# SSX1, Protein SSX1 in Homo sapiens

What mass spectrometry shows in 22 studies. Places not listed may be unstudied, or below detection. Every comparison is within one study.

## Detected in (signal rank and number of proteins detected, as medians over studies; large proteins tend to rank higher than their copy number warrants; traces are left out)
SK-MEL-2 cells  #2000 of 6600 (1 study)
NCI-H929 cells  #2400 of 8500 (1 study)
K562 cells  #2300 of 6200 (10 studies, middle half 1900 to 3000)
HT-1080 cells  #2400 of 6600 (4 studies, 1800 to 3100)
HCCLM3 cells  #3600 of 5800 (1 study)
TT cells  #4500 of 8100 (1 study)
MDA-MB-231 cells  #4900 of 7700 (1 study)
1321N1 cells  #6000 of 11000 (1 study)
JJN-3 cells  #5600 of 8400 (1 study)

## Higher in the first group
elesclomol with CuCl2 vs vehicle (DMSO) [human HT-1080 fibrosarcoma cells]: 1.6x (n=3)
talazoparib (50 nM, 48 h) vs DMSO [human MEL202 uveal melanoma cells with SF3B1 R625G mutation]: 2x (n=3)
500 nM decitabine vs untreated [human SKOV3-IP1 ovarian cancer cells]: quantified only in decitabine (n=3)

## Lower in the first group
TGFB1 (10 ng/mL, 48 h) vs untreated [human HCCLM3 hepatocellular carcinoma cells]: 2.3x (n=3)
PSTK knockout vs wild type [human HT-1080 cells]: 2.6x (n=5)
PSTK knockout vs wild type, both treated with BSO [human HT-1080 cells]: 2.4x (n=5)
PMA vs untreated, in SNORD127-inactivated cells [human K562 cells with SNORD127 gene inactivated]: 1.6x (n=3)
imatinib-resistant ImR vs parental K562, both drug-free [human K562 chronic myeloid leukemia cells and their imatinib-resistant derivative ImR]: 2.3x (n=4)
palbociclib (7 days) vs DMSO, in serum-containing medium [human MDA-MB-231 breast cancer cells]: 3.9x (n=2)
palbociclib (7 days) vs DMSO, serum-free medium for the last 24 h [human MDA-MB-231 breast cancer cells]: 3.6x (n=3)
IFN-γ (48 h) vs no IFN-γ, both with PTP4A1 siRNA [human NCI-H1944 lung adenocarcinoma cells]: 1.4x (n=3)
ONECUT2 induction with doxycycline vs uninduced [human NCI-H510 small cell lung cancer cells with doxycycline-inducible ONECUT2]: 2x (n=4)

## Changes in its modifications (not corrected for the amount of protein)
S181 phosphorylation (Q16384): imatinib-resistant ImR vs parental K562, both drug-free [human K562 chronic myeloid leukemia cells and their imatinib-resistant derivative ImR]: 3.6x lower (n=4)